Title: ARMCX5, Armadillo repeat-containing X-linked protein 5, Homo sapiens

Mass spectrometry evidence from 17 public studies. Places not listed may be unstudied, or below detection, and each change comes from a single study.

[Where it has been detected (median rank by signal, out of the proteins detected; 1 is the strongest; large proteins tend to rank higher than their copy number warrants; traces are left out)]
cancer cell lines	no. 3300 of 7300 (1 study)
LS180 cells	no. 4700 of 11000 (1 study)
T-REx-293 cells	no. 5500 of 8900 (1 study)
T-ALL cells	no. 5100 of 7500 (1 study)
HEK293T cells	no. 5900 of 9000 (2 studies, 5200 to 6600)
HCT116 cells	no. 7400 of 11000 (1 study)
HEK293 cells	no. 7500 of 11000 (1 study)
MDA-MB-468 cells	no. 7500 of 11000 (1 study)

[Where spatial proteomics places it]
cytosol	NCI-H1568 cells, NCI-H1975 cells, NCI-H2009 cells, NCI-H727 cells

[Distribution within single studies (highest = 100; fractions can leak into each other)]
697 cells 100, RPMI-8402 cells 94, MOLT-4 cells 87, NALM-6 cells 84, down to MOLT-16 cells 26

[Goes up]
cultured human cells | FBL knockdown vs scrambled control, 96 h | 1.5× (n=3)
human IMR90 lung fibroblasts | 8 uM Bortezomib (4 h) vs untreated, senescent cells | 1.5× (n=4)

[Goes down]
human HEK293T cells | MG132 vs DMSO in complete medium | 2.1× (n=4)
human HEK293T cells | MG132 vs DMSO in cysteine-free medium | 1.9× (n=4)
human IMR90 lung fibroblasts | replicative senescent vs proliferative cells | quantified only in Proliferative (n=4)
H9 human embryonic stem cells differentiating into induced neurons by NGN2 induction | day 1 vs day 0 of neuronal differentiation | 1.3× (n=2)
H9 human embryonic stem cells differentiating into induced neurons by NGN2 induction | day 2 vs day 0 of neuronal differentiation | 2× (n=2)
H9 human embryonic stem cells differentiating into induced neurons by NGN2 induction | day 4 vs day 0 of neuronal differentiation | 1.8× (n=2)
H9 human embryonic stem cells differentiating into induced neurons by NGN2 induction | day 6 vs day 0 of neuronal differentiation | 1.6× (n=2); this study has 2 more such comparisons
human KOLF2.1J iPSCs differentiated into neurons in culture | day 7 of neuronal differentiation vs undifferentiated iPSCs | 1.7× (n=5)
human KOLF2.1J iPSCs differentiated into neurons in culture | day 14 of neuronal differentiation vs undifferentiated iPSCs | 1.5× (n=5)
human KOLF2.1J iPSCs differentiated into neurons in culture | day 28 of neuronal differentiation vs undifferentiated iPSCs | 2.5× (n=5)
human LNCaP cells | compound T (48 h) vs DMSO | 5.3× (n=3)
human PC3 cells | compound T (48 h) vs DMSO | 3.6× (n=3)

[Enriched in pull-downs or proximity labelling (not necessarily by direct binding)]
streptavidin pull-downs of biotinylated proteins from human cells with doxycycline-inducible TurboID fusions | RAF1 K375M-TurboID vs GFP-TurboID, both in full medium | 3× (n=3)
streptavidin pull-downs of biotinylated proteins from human cells with doxycycline-inducible TurboID fusions | RAF1 K375M-TurboID vs GFP-TurboID, both serum starved for 20 h | 2.7× (n=3)
streptavidin pull-downs of biotinylated proteins from human cells with doxycycline-inducible TurboID fusions | RAF1 catalytic domain-TurboID vs GFP-TurboID, both in full medium | 2.6× (n=3)
streptavidin pull-downs of biotinylated proteins from human cells with doxycycline-inducible TurboID fusions | RAF1 catalytic domain-TurboID vs GFP-TurboID, both amino acid starved for 30 min | 2.5× (n=3)
Strep-Tactin pull-downs from human HEK293T whole cell extract | Strep-tagged ubiquitin pull-down vs empty beads | quantified only in Ub wild type (n=3)
anti-GFP pull-downs from human HEK293T cells transiently expressing GFP-fusion proteins | GFP-TRIB3 pull-down vs GFP alone | quantified only in TRIB3 WT (n=3)
anti-GFP pull-downs from human HEK293T cells transiently expressing GFP-fusion proteins | GFP-TRIB3 N-terminal deletion pull-down vs GFP alone | quantified only in TRIB3 dN (n=3)
anti-GFP pull-downs from human HEK293T cells transiently expressing GFP-fusion proteins | GFP-TRIB3 C-terminal deletion pull-down vs GFP alone | quantified only in TRIB3 dC (n=3)